OTU deubiquitinase 7B (OTUD7B) in Chlorocebus sabaeus

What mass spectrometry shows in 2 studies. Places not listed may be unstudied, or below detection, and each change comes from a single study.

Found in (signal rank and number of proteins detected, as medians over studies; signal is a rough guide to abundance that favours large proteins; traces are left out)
Vero E6 cells (Chlorocebus sabaeus with Severe acute respiratory syndrome coronavirus 2) | #3000 of 6100 (1 study)
Vero E6 cells | #3400 of 6100 (1 study)
COS-7 cells | #4500 of 7900 (1 study)